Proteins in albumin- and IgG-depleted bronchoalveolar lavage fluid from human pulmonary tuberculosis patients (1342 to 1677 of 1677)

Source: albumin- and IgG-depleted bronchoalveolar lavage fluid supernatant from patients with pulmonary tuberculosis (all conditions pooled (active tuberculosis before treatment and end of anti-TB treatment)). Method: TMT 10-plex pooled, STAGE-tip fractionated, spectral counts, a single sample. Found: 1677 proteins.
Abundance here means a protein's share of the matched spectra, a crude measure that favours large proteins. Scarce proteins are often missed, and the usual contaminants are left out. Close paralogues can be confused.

ZZEF1; 100 ppm
YKT6; 100 ppm
AIP; 100 ppm
RPL35; 100 ppm
EPS15L1; 100 ppm
SAA4; 100 ppm
SCGB3A1; 100 ppm
WDR44; 100 ppm
PDAP1; 100 ppm
UFM1; 100 ppm
CLDN18; 100 ppm
CD151; 100 ppm
RPL29; 100 ppm
UTRN; 100 ppm
NAA15; 100 ppm
H2BC26; 100 ppm
GMFB; 100 ppm
IGLV8-61; 100 ppm
ETFA; 100 ppm
PVR; 100 ppm
RPL17; 100 ppm
TOLLIP; 100 ppm
RWDD1; 100 ppm
TIGAR; 100 ppm
NDRG2; 100 ppm
SORBS1; 100 ppm
TMEM79; 100 ppm
ATM; 100 ppm
HLA-DPB1; 100 ppm
IGHV1-69; 100 ppm
CDV3; 100 ppm
CARHSP1; 100 ppm
SH3KBP1; 100 ppm
LUC7L2; 100 ppm
AP2B1; 100 ppm
ENPP4; 100 ppm
CHM; 100 ppm
PFN2; 100 ppm
NOLC1; 100 ppm
CIAO2A; 100 ppm
CD46; 100 ppm
COPS4; 100 ppm
AP2M1; 100 ppm
ATP8B1; 100 ppm
ZPR1; 100 ppm
GCNT3; 100 ppm
APP; 100 ppm
SNRNP70; 100 ppm
CPE; 100 ppm
MX1; 100 ppm
ATP5F1A; 100 ppm
GRN; 100 ppm
CASP7; 100 ppm
EIF6; 100 ppm
PPP3R1; 100 ppm
DYNC1I2; 100 ppm
RAB11FIP1; 100 ppm
XPOT; 100 ppm
VPS13C; 100 ppm
MTDH; 100 ppm
CRLF3; 100 ppm
FAM3C; 100 ppm
GCN1; 100 ppm
CNDP1; 100 ppm
PRRC1; 100 ppm
IPO9; 100 ppm
PSMB7; 100 ppm
CHMP4A; 100 ppm
TPK1; 100 ppm
PPCS; 100 ppm
HSPBP1; 100 ppm
MGAM; 100 ppm
CAPN5; 100 ppm
PLXNB2; 100 ppm
FPGT; 100 ppm
VARS1; 100 ppm
KPNA3; 100 ppm
ADAM10; 100 ppm
OGA; 100 ppm
EIF5B; 100 ppm
MACROH2A1; 100 ppm
CYBA; 100 ppm
POR; 100 ppm
OSBP; 100 ppm
HTT; 100 ppm
GCLM; 100 ppm
RBBP4; 100 ppm
ABR; 100 ppm
CUL2; 100 ppm
CYTH1; 100 ppm
HNRNPUL2; 100 ppm
PPP6R3; 100 ppm
NADSYN1; 100 ppm
DIS3L2; 100 ppm
CHMP2B; 100 ppm
SCIN; 100 ppm
RAB35; 100 ppm
KIF5B; 100 ppm
IDH2; 100 ppm
MUC2; 100 ppm
RTN4; 100 ppm
DNASE2; 100 ppm
NCKAP1; 100 ppm
IAH1; 100 ppm
MAPKAPK2; 100 ppm
HDGFL2; 100 ppm
TNFAIP8; 100 ppm
RBBP9; 100 ppm
SGTA; 100 ppm
AP1G1; 100 ppm
TSPAN6; 100 ppm
GIPC1; 100 ppm
ENPP3; 100 ppm
IGHV2-70D; 100 ppm
KLK11; 100 ppm
RAP2B; 100 ppm
COL1A1; 100 ppm
HNRNPA3; 100 ppm
DNPH1; 100 ppm
RAB10; 100 ppm
EPX; 100 ppm
EIF4A2; 100 ppm
ARHGEF1; 100 ppm
IGFBP2; 100 ppm
NPLOC4; 100 ppm
GALNT7; 100 ppm
NUDT3; 100 ppm
ACOT7; 100 ppm
DLD; 100 ppm
ARHGAP1; 100 ppm
SCP2; 100 ppm
UFD1; 100 ppm
NCSTN; 100 ppm
OSCAR; 100 ppm
BARGIN; 100 ppm
PI16; 100 ppm
RCN1; 100 ppm
HDDC2; 100 ppm
RPL19; 100 ppm
HMGN5; 100 ppm
PSPH; 100 ppm
ECI1; 100 ppm
APLP2; 100 ppm
ACP1; 100 ppm
ALDH7A1; 78 ppm
S100A2; 78 ppm
AZU1; 78 ppm
BTF3; 78 ppm
RPS12; 78 ppm
PSMB5; 78 ppm
FCER1G; 78 ppm
AQP1; 78 ppm
RPL12; 78 ppm
SLC1A1; 78 ppm
GALK1; 78 ppm
HMGA1; 78 ppm
EIF2AK2; 78 ppm
PRNP; 78 ppm
VAV1; 78 ppm
HNRNPL; 78 ppm
F3; 78 ppm
ICAM2; 78 ppm
TSPAN19; 78 ppm
PLEK; 78 ppm
APOC3; 78 ppm
HMGN1; 78 ppm
SERPINB2; 78 ppm
DBI; 78 ppm
AP2S1; 78 ppm
HMBS; 78 ppm
HSD17B4; 78 ppm
SUB1; 78 ppm
PSCA; 78 ppm
CLIP1; 78 ppm
MARCO; 78 ppm
KIF26A; 78 ppm
SBDS; 78 ppm
RPL36; 78 ppm
WASF2; 78 ppm
CFHR1; 78 ppm
PSMD10; 78 ppm
IGHV1-45; 78 ppm
ATG7; 78 ppm
IGKV1D-16; 78 ppm
HMGN2; 78 ppm
RNASE1; 78 ppm
DBH; 78 ppm
JUP; 78 ppm
COPZ1; 78 ppm
MEGF9; 78 ppm
SARNP; 78 ppm
SRSF2; 78 ppm
ILF2; 78 ppm
HNRNPD; 78 ppm
SAFB; 78 ppm
NEDD8; 78 ppm
CCDC6; 78 ppm
ERICH5; 78 ppm
OSMR; 78 ppm
IMUP; 78 ppm
CACYBP; 78 ppm
DKK3; 78 ppm
SERPINB13; 78 ppm
MAN2B2; 78 ppm
ISYNA1; 78 ppm
SIL1; 78 ppm
ETF1; 78 ppm
NT5C; 78 ppm
RPL23; 78 ppm
CSNK2B; 78 ppm
PUDP; 78 ppm
SF3A3; 78 ppm
LCP2; 78 ppm
PAFAH1B3; 78 ppm
IGFBP7; 78 ppm
ARMH3; 78 ppm
VASN; 78 ppm
SMYD5; 78 ppm
CHMP1B; 78 ppm
B3GNT7; 78 ppm
CADM4; 78 ppm
PIP4K2C; 78 ppm
SLC2A14; 78 ppm
UBA5; 78 ppm
COPS5; 78 ppm
LPP; 78 ppm
ARL8A; 78 ppm
PDLIM5; 78 ppm
CPB2; 78 ppm
BTF3L4; 78 ppm
CCDC43; 78 ppm
NUDCD1; 78 ppm
CNN2; 78 ppm
S100A13; 78 ppm
PAIP2; 78 ppm
CNPY3; 78 ppm
TBC1D2; 78 ppm
ADISSP; 78 ppm
PRPSAP2; 78 ppm
DEK; 78 ppm
SLC16A3; 78 ppm
STX7; 78 ppm
LMO7; 78 ppm
SMPDL3A; 78 ppm
HTRA1; 78 ppm
HGD; 78 ppm
LRRC46; 78 ppm
GMPPA; 78 ppm
PRAM1; 78 ppm
ADO; 78 ppm
SORT1; 78 ppm
NAPG; 78 ppm
TSG101; 78 ppm
SLC39A8; 78 ppm
PHPT1; 78 ppm
NUDT4; 78 ppm
LARS1; 78 ppm
LCMT1; 78 ppm
APPL1; 78 ppm
REXO2; 78 ppm
GMPPB; 78 ppm
ST14; 78 ppm
DYNC1LI1; 78 ppm
TBC1D22A; 78 ppm
CD300LF; 78 ppm
NEK9; 78 ppm
CUL4B; 78 ppm
CRK; 78 ppm
CRKL; 78 ppm
LIMS1; 78 ppm
RPS6KA3; 78 ppm
UBE2N; 78 ppm
HSPE1; 78 ppm
FKBP3; 78 ppm
SRSF6; 78 ppm
STX3; 78 ppm
EIF2B1; 78 ppm
SPATA18; 78 ppm
MESD; 78 ppm
ABRAXAS2; 78 ppm
KARS1; 78 ppm
SF3B3; 78 ppm
NHERF2; 78 ppm
ASRGL1; 78 ppm
NHLRC2; 78 ppm
UBA3; 78 ppm
TBC1D15; 78 ppm
PTPRZ1; 78 ppm
PROZ; 78 ppm
COL5A1; 78 ppm
HYI; 78 ppm
VWF; 78 ppm
GBA1; 78 ppm
CIAO1; 78 ppm
CSDE1; 78 ppm
ATP6V1G1; 78 ppm
GSDME; 78 ppm
LANCL1; 78 ppm
EIF3D; 78 ppm
SNX12; 78 ppm
RHOG; 78 ppm
F5; 78 ppm
SEC24D; 78 ppm
PRDX4; 78 ppm
HSPA4L; 78 ppm
MCAM; 78 ppm
GNB2; 78 ppm
CST2; 78 ppm
IGLV3-27; 78 ppm
IGHV6-1; 78 ppm
IGHV2-26; 78 ppm
C8B; 78 ppm
CGREF1; 78 ppm
NAT1; 78 ppm
DUSP3; 78 ppm
ACP3; 78 ppm
DDX5; 78 ppm
PURB; 78 ppm
PPA2; 78 ppm
GGA1; 78 ppm
LPXN; 78 ppm
MB; 78 ppm
GART; 78 ppm
NASP; 78 ppm
ADPRH; 78 ppm
ZC3H18; 78 ppm
ARF6; 78 ppm
GORASP2; 78 ppm
FN3KRP; 78 ppm
RRAGC; 78 ppm
RIC8A; 78 ppm
B3GNT2; 78 ppm
CHMP5; 78 ppm
STUB1; 78 ppm
PLAA; 78 ppm
SKIC3; 78 ppm